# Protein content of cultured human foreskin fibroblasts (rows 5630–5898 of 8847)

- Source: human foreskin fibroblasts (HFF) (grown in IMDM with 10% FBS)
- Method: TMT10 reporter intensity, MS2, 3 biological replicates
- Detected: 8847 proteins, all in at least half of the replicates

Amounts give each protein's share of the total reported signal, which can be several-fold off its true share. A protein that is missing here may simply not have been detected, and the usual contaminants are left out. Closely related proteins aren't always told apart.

KMT2B (Histone-lysine N-methyltransferase 2B): 23 ppm; GTPBP2 (GTP-binding protein 2): 23 ppm; PXK (PX domain-containing protein kinase-like protein): 23 ppm; DGLUCY (D-glutamate cyclase, mitochondrial): 23 ppm; CBX8 (Chromobox protein homolog 8): 23 ppm; ITFG2 (KICSTOR complex protein ITFG2): 23 ppm; MEX3D (RNA-binding protein MEX3D): 23 ppm; MINK1 (Misshapen-like kinase 1): 23 ppm; PAXBP1 (PAX3- and PAX7-binding protein 1): 23 ppm; ATP6V0A2 (V-type proton ATPase 116 kDa subunit a 2): 23 ppm; PLBD1 (Phospholipase B-like 1): 23 ppm; GALK2 (N-acetylgalactosamine kinase): 23 ppm; ARFGEF3 (Brefeldin A-inhibited guanine nucleotide-exchange protein 3): 23 ppm; PEX11B (Peroxisomal membrane protein 11B): 23 ppm; CCDC85C (Coiled-coil domain-containing protein 85C): 23 ppm; SNIP1 (Smad nuclear-interacting protein 1): 23 ppm; PPM1H (Protein phosphatase 1H): 23 ppm; PLSCR3 (Phospholipid scramblase 3): 23 ppm; P3H2 (Prolyl 3-hydroxylase 2): 23 ppm; SLC20A1 (Sodium-dependent phosphate transporter 1): 23 ppm.
SLC30A6 (Zinc transporter 6): 23 ppm; VPS72 (Vacuolar protein sorting-associated protein 72 homolog): 23 ppm; ARAP3 (Arf-GAP with Rho-GAP domain, ANK repeat and PH domain-containing protein 3): 23 ppm; FIGNL1 (Fidgetin-like protein 1): 23 ppm; BRF1 (Transcription factor IIIB 90 kDa subunit): 23 ppm; NRDE2 (Nuclear exosome regulator NRDE2): 23 ppm; IQSEC2 (IQ motif and SEC7 domain-containing protein 2): 23 ppm; ISOC1 (Isochorismatase domain-containing protein 1): 23 ppm; SLC25A46 (Mitochondrial outer membrane protein SLC25A46): 23 ppm; ITFG1 (T-cell immunomodulatory protein): 23 ppm; CDC26 (Anaphase-promoting complex subunit CDC26): 23 ppm; BCORL1 (BCL-6 corepressor-like protein 1): 23 ppm; HAUS7 (HAUS augmin-like complex subunit 7): 23 ppm; NR2F6 (Nuclear receptor subfamily 2 group F member 6): 23 ppm; PJA2 (E3 ubiquitin-protein ligase Praja-2): 23 ppm; SPATS2 (Spermatogenesis-associated serine-rich protein 2): 23 ppm; PITPNM1 (Membrane-associated phosphatidylinositol transfer protein 1): 23 ppm; CCKBR (Gastrin/cholecystokinin type B receptor): 23 ppm; ZFTRAF1 (Zinc finger TRAF-type-containing protein 1): 23 ppm; ACADS (Short-chain specific acyl-CoA dehydrogenase, mitochondrial): 23 ppm.
NDUFAF7 (Protein arginine methyltransferase NDUFAF7, mitochondrial): 23 ppm; CAV2 (Caveolin-2): 23 ppm; HINT2 (Adenosine 5'-monophosphoramidase HINT2): 23 ppm; RSL24D1 (Probable ribosome biogenesis protein RLP24): 23 ppm; ANKRD35 (Ankyrin repeat domain-containing protein 35): 23 ppm; NEU1 (Sialidase-1): 23 ppm; RING1 (E3 ubiquitin-protein ligase RING1): 23 ppm; PPFIBP2 (Liprin-beta-2): 23 ppm; DHDDS (Dehydrodolichyl diphosphate synthase complex subunit DHDDS): 23 ppm; MRPS33 (Small ribosomal subunit protein mS33): 23 ppm; DEF6 (Differentially expressed in FDCP 6 homolog): 23 ppm; BBX (HMG box transcription factor BBX): 23 ppm; P4HTM (Transmembrane prolyl 4-hydroxylase): 23 ppm; TBPL1 (TATA box-binding protein-like 1): 23 ppm; STEAP3 (Metalloreductase STEAP3): 23 ppm; TRIML2 (Probable E3 ubiquitin-protein ligase TRIML2): 23 ppm; CINP (Cyclin-dependent kinase 2-interacting protein): 23 ppm; POTEE/POTEF (POTE ankyrin domain family member E): 23 ppm; SREBF2 (Sterol regulatory element-binding protein 2): 23 ppm; ZNF830 (Zinc finger protein 830): 23 ppm.
MRPL13 (Large ribosomal subunit protein uL13m): 23 ppm; DESI2 (Deubiquitinase DESI2): 23 ppm; CCNH (Cyclin-H): 23 ppm; IBA57 (Iron-sulfur cluster assembly factor IBA57, mitochondrial): 23 ppm; BTBD8 (BTB/POZ domain-containing protein 8): 23 ppm; RNF123 (E3 ubiquitin-protein ligase RNF123): 23 ppm; MRTFB (Myocardin-related transcription factor B): 23 ppm; MRPL21 (Large ribosomal subunit protein bL21m): 23 ppm; RIC1 (Guanine nucleotide exchange factor subunit RIC1): 23 ppm; ATP7A (Copper-transporting ATPase 1): 23 ppm; BRCA2 (Breast cancer type 2 susceptibility protein): 23 ppm; WIPF1 (WAS/WASL-interacting protein family member 1): 23 ppm; TRAPPC2B/TRAPPC2 (Trafficking protein particle complex subunit 2B): 22 ppm; GADD45GIP1 (Large ribosomal subunit protein mL64): 22 ppm; SLC67A1 (Solute carrier family 67 member A1): 22 ppm; SLC7A8 (Large neutral amino acids transporter small subunit 2): 22 ppm; TLK1 (Serine/threonine-protein kinase tousled-like 1): 22 ppm; ANKRD52 (Serine/threonine-protein phosphatase 6 regulatory ankyrin repeat subunit C): 22 ppm; NADSYN1 (Glutamine-dependent NAD(+) synthetase): 22 ppm; LOXL1 (Lysyl oxidase homolog 1): 22 ppm.
POLR2D (DNA-directed RNA polymerase II subunit RPB4): 22 ppm; ADNP2 (Activity-dependent neuroprotector homeobox protein 2): 22 ppm; PRKAR1B (cAMP-dependent protein kinase type I-beta regulatory subunit): 22 ppm; SERPING1 (Plasma protease C1 inhibitor): 22 ppm; DMD (Dystrophin): 22 ppm; TPRKB (EKC/KEOPS complex subunit TPRKB): 22 ppm; IBTK (Inhibitor of Bruton tyrosine kinase): 22 ppm; SNX33 (Sorting nexin-33): 22 ppm; HSPB6 (Heat shock protein beta-6): 22 ppm; CA3 (Carbonic anhydrase 3): 22 ppm; TRAPPC13 (Trafficking protein particle complex subunit 13): 22 ppm; HLA-C (HLA class I histocompatibility antigen, C alpha chain): 22 ppm; ZNF428 (Zinc finger protein 428): 22 ppm; TRIM36 (E3 ubiquitin-protein ligase TRIM36): 22 ppm; GRB7 (Growth factor receptor-bound protein 7): 22 ppm; NAGA (Alpha-N-acetylgalactosaminidase): 22 ppm; SP1 (Transcription factor Sp1): 22 ppm; TPRG1L (Tumor protein p63-regulated gene 1-like protein): 22 ppm; ESPL1 (Separin): 22 ppm; RPUSD3 (Mitochondrial mRNA pseudouridine synthase RPUSD3): 22 ppm.
TMEM9 (Proton-transporting V-type ATPase complex assembly regulator TMEM9): 22 ppm; MRPL35 (Large ribosomal subunit protein bL35m): 22 ppm; SUCO (SUN domain-containing ossification factor): 22 ppm; RAD51 (DNA repair protein RAD51 homolog 1): 22 ppm; NEURL4 (Neuralized-like protein 4): 22 ppm; PHC1 (Polyhomeotic-like protein 1): 22 ppm; ATAD5 (ATPase family AAA domain-containing protein 5): 22 ppm; MRPS24 (Small ribosomal subunit protein uS3m): 22 ppm; NEK4 (Serine/threonine-protein kinase Nek4): 22 ppm; BBS7 (BBSome complex member BBS7): 22 ppm; CRLF3 (Cytokine receptor-like factor 3): 22 ppm; GSKIP (GSK3B-interacting protein): 22 ppm; GALNT10 (Polypeptide N-acetylgalactosaminyltransferase 10): 22 ppm; PBX2 (Pre-B-cell leukemia transcription factor 2): 22 ppm; PSMB8 (Proteasome subunit beta type-8): 22 ppm; STEAP1 (STEAP1 protein): 22 ppm; MICOS10 (MICOS complex subunit MIC10): 22 ppm; MED15 (Mediator of RNA polymerase II transcription subunit 15): 22 ppm; CEP78 (Centrosomal protein of 78 kDa): 22 ppm; TUBGCP6 (Gamma-tubulin complex component 6): 22 ppm.
TRIM13 (E3 ubiquitin-protein ligase TRIM13): 22 ppm; TSPAN6 (Tetraspanin-6): 22 ppm; C19orf25 (UPF0449 protein C19orf25): 22 ppm; RNF34 (E3 ubiquitin-protein ligase RNF34): 22 ppm; FAM76B (Protein FAM76B): 22 ppm; ZNF143 (Zinc finger protein 143): 22 ppm; ZNF813 (Zinc finger protein 813): 22 ppm; MAZ (Myc-associated zinc finger protein): 22 ppm; SNCA (Alpha-synuclein): 22 ppm; CACUL1 (CDK2-associated and cullin domain-containing protein 1): 22 ppm; HRAS (GTPase HRas): 22 ppm; TOR3A (Torsin-3A): 22 ppm; ARFRP1 (ADP-ribosylation factor-related protein 1): 22 ppm; TTC33 (Tetratricopeptide repeat protein 33): 22 ppm; NUBPL (Iron-sulfur cluster transfer protein NUBPL): 22 ppm; BCOR (BCL-6 corepressor): 22 ppm; PINX1 (PIN2/TERF1-interacting telomerase inhibitor 1): 22 ppm; TRIM11 (E3 ubiquitin-protein ligase TRIM11): 22 ppm; USP3 (Ubiquitin carboxyl-terminal hydrolase 3): 22 ppm; ZFAND6 (AN1-type zinc finger protein 6): 22 ppm.
NUDT16 (U8 snoRNA-decapping enzyme): 22 ppm; DTNBP1 (Dysbindin): 22 ppm; ZNF611 (Zinc finger protein 611): 22 ppm; PRKAG2 (5'-AMP-activated protein kinase subunit gamma-2): 22 ppm; IP6K1 (Inositol hexakisphosphate kinase 1): 22 ppm; FCF1 (rRNA-processing protein FCF1 homolog): 22 ppm; ALDH8A1 (2-aminomuconic semialdehyde dehydrogenase): 22 ppm; DCAKD (Dephospho-CoA kinase domain-containing protein): 22 ppm; FAM111B (Serine protease FAM111B): 22 ppm; PIAS1 (E3 SUMO-protein ligase PIAS1): 22 ppm; ARSL (Arylsulfatase L): 22 ppm; TSTD1 (Thiosulfate:glutathione sulfurtransferase): 22 ppm; MINDY2 (Ubiquitin carboxyl-terminal hydrolase MINDY-2): 22 ppm; PRR12 (Proline-rich protein 12): 22 ppm; PAN3 (PAN2-PAN3 deadenylation complex subunit PAN3): 22 ppm; ZNF608 (Zinc finger protein 608): 22 ppm; SNX29 (Sorting nexin-29): 22 ppm; PTPRG (Receptor-type tyrosine-protein phosphatase gamma): 22 ppm; ZNF770 (Zinc finger protein 770): 22 ppm; ELP6 (Elongator complex protein 6): 22 ppm.
BCL2L1 (Bcl-2-like protein 1): 22 ppm; CBX6 (Chromobox protein homolog 6): 22 ppm; ACP3 (Prostatic acid phosphatase): 21 ppm; PLXNB1 (Plexin-B1): 21 ppm; MRPL9 (Large ribosomal subunit protein bL9m): 21 ppm; ATP11A (Phospholipid-transporting ATPase IH): 21 ppm; STAMBPL1 (AMSH-like protease): 21 ppm; MOCS3 (Adenylyltransferase and sulfurtransferase MOCS3): 21 ppm; GAB1 (GRB2-associated-binding protein 1): 21 ppm; JADE1 (Protein Jade-1): 21 ppm; SLC16A2 (Monocarboxylate transporter 8): 21 ppm; TMEM179B (Transmembrane protein 179B): 21 ppm; DTWD1 (tRNA-uridine aminocarboxypropyltransferase 1): 21 ppm; JMJD8 (JmjC domain-containing protein 8): 21 ppm; PCBP4 (Poly(rC)-binding protein 4): 21 ppm; ERCC1 (DNA excision repair protein ERCC-1): 21 ppm; TMSB15B/TMSB15A (Thymosin beta-15B): 21 ppm; GREM2 (Gremlin-2): 21 ppm; ACTR5 (Actin-related protein 5): 21 ppm; FLYWCH2 (FLYWCH family member 2): 21 ppm.
TTC4 (Tetratricopeptide repeat protein 4): 21 ppm; PRKD1 (Serine/threonine-protein kinase D1): 21 ppm; RAB39A (Ras-related protein Rab-39A): 21 ppm; UGT8 (2-hydroxyacylsphingosine 1-beta-galactosyltransferase): 21 ppm; ITPK1 (Inositol-tetrakisphosphate 1-kinase): 21 ppm; BLTP3A (Bridge-like lipid transfer protein family member 3A): 21 ppm; DDX60 (Probable ATP-dependent RNA helicase DDX60): 21 ppm; MAST4 (Microtubule-associated serine/threonine-protein kinase 4): 21 ppm; SELENOT (Thioredoxin reductase-like selenoprotein T): 21 ppm; MRPL18 (Large ribosomal subunit protein uL18m): 21 ppm; KCTD15 (BTB/POZ domain-containing protein KCTD15): 21 ppm; AAR2 (Protein AAR2 homolog): 21 ppm; UBL3 (Ubiquitin-like protein 3): 21 ppm; YAE1 (Protein YAE1 homolog): 21 ppm; LAMTOR3 (Ragulator complex protein LAMTOR3): 21 ppm; COQ8A (Atypical kinase COQ8A, mitochondrial): 21 ppm; TMEM256 (Transmembrane protein 256): 21 ppm; TSPAN9 (Tetraspanin-9): 21 ppm; NADK2 (NAD kinase 2, mitochondrial): 21 ppm; MCUB (Calcium uniporter regulatory subunit MCUb, mitochondrial): 21 ppm.
RAB4B (Ras-related protein Rab-4B): 21 ppm; PLEKHG2 (Pleckstrin homology domain-containing family G member 2): 21 ppm; ZNF800 (Zinc finger protein 800): 21 ppm; ETV6 (Transcription factor ETV6): 21 ppm; MIDEAS (Mitotic deacetylase-associated SANT domain protein): 21 ppm; TMCC3 (Transmembrane and coiled-coil domain protein 3): 21 ppm; TOP3A (DNA topoisomerase 3-alpha): 21 ppm; PATZ1 (POZ-, AT hook-, and zinc finger-containing protein 1): 21 ppm; BMP1 (Bone morphogenetic protein 1): 21 ppm; CWC25 (Pre-mRNA-splicing factor CWC25 homolog): 21 ppm; CRACD (Capping protein-inhibiting regulator of actin dynamics): 21 ppm; CSNK1G3 (Casein kinase I isoform gamma-3): 21 ppm; DENND2B (DENN domain-containing protein 2B): 21 ppm; DENND1A (DENN domain-containing protein 1A): 21 ppm; CKS1B (Cyclin-dependent kinases regulatory subunit 1): 21 ppm; ZCRB1 (Zinc finger CCHC-type and RNA-binding motif-containing protein 1): 21 ppm; VMP1 (Vacuole membrane protein 1): 21 ppm; ACAD10 (Acyl-CoA dehydrogenase family member 10): 21 ppm; LRRC42 (Leucine-rich repeat-containing protein 42): 21 ppm; SLFN11 (Schlafen family member 11): 21 ppm.
CHDH (Choline dehydrogenase, mitochondrial): 21 ppm; NUMBL (Numb-like protein): 21 ppm; MRPS11 (Small ribosomal subunit protein uS11m): 21 ppm; pk (Protein kinase): 21 ppm; NHSL2 (NHS-like protein 2): 21 ppm; APOO (MICOS complex subunit MIC26): 21 ppm; PRG4 (Proteoglycan 4): 21 ppm; TAF6L (TAF6-like RNA polymerase II p300/CBP-associated factor-associated factor 65 kDa subunit 6L): 21 ppm; TRMT61B (tRNA (adenine(58)-N(1))-methyltransferase, mitochondrial): 21 ppm; SLC30A5 (Proton-coupled zinc antiporter SLC30A5): 21 ppm; FXN (Frataxin, mitochondrial): 21 ppm; FAM210A (Protein FAM210A): 21 ppm; DKK3 (Dickkopf-related protein 3): 21 ppm; DOCK3 (Dedicator of cytokinesis protein 3): 21 ppm; WDR24 (GATOR2 complex protein WDR24): 21 ppm; KCTD9 (BTB/POZ domain-containing protein KCTD9): 21 ppm; NCKIPSD (NCK-interacting protein with SH3 domain): 21 ppm; POLR2I (DNA-directed RNA polymerase II subunit RPB9): 21 ppm; NUDT4 (Diphosphoinositol polyphosphate phosphohydrolase 2): 21 ppm; IFT25 (Intraflagellar transport protein 25 homolog): 21 ppm.
SALL1 (Sal-like protein 1): 21 ppm; DDX25 (ATP-dependent RNA helicase DDX25): 21 ppm; SLC25A4 (ADP/ATP translocase 1): 21 ppm; RBPMS2 (RNA-binding protein with multiple splicing 2): 21 ppm; TUBB4A (Tubulin beta-4A chain): 21 ppm; PSG5/PSG7/PSG4 (Pregnancy-specific beta-1-glycoprotein 5): 21 ppm; APOBEC3C (DNA dC->dU-editing enzyme APOBEC-3C): 21 ppm; ASNSD1 (Asparagine synthetase domain-containing protein 1): 21 ppm; SNX19 (Sorting nexin-19): 21 ppm; NEFM (Neurofilament medium polypeptide): 21 ppm; MRPS28 (Small ribosomal subunit protein bS1m): 21 ppm; COL14A1 (Collagen alpha-1(XIV) chain): 21 ppm; JMJD6 (Bifunctional arginine demethylase and lysyl-hydroxylase JMJD6): 21 ppm; CNTLN (Centlein): 21 ppm; GALNT11 (Polypeptide N-acetylgalactosaminyltransferase 11): 21 ppm; CLIC3 (Chloride intracellular channel protein 3): 21 ppm; ZIC3/ZIC1 (Zinc finger protein ZIC 3): 21 ppm; GALT (Galactose-1-phosphate uridylyltransferase): 21 ppm; SPINT2 (Kunitz-type protease inhibitor 2): 20 ppm; ACVR1 (Activin receptor type-1): 20 ppm.
HAX1 (HCLS1-associated protein X-1): 20 ppm; ATG13 (Autophagy-related protein 13): 20 ppm; COA7 (Cytochrome c oxidase assembly factor 7): 20 ppm; CAMLG (Guided entry of tail-anchored proteins factor CAMLG): 20 ppm; PIMREG (Protein PIMREG): 20 ppm; GEMIN2 (Gem-associated protein 2): 20 ppm; LPCAT4 (Lysophospholipid acyltransferase LPCAT4): 20 ppm; TCF3 (Transcription factor E2-alpha): 20 ppm; CRYBG2 (Beta/gamma crystallin domain-containing protein 2): 20 ppm.